## DDX31 ATP-dependent RNA helicase in Gallus gallus

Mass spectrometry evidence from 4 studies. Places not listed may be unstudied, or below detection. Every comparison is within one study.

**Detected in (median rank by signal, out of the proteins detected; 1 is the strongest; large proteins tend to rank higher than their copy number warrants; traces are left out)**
- midbrain: no. 2200 of 5800 (1 study)
- bursa of Fabricius (Gallus gallus with Reticuloendotheliosis virus): no. 2400 of 5600 (1 study)
- DT40 cells: no. 2700 of 4100 (1 study)
- chondrogenic micromass culture: no. 3500 of 5900 (1 study)

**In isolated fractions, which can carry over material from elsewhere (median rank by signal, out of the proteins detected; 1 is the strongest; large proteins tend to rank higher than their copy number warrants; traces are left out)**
- DT40 cells, chromatin: no. 780 of 4200 (1 study)

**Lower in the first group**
- day 15 vs day 1 of chondrogenic culture — chondrogenic micromass cultures from chicken embryonic limb bud chondroprogenitor cells — 1.9x (n=3)
- day 6 vs day 1 of chondrogenic culture — chondrogenic micromass cultures from chicken embryonic limb bud chondroprogenitor cells — 1.8x (n=3)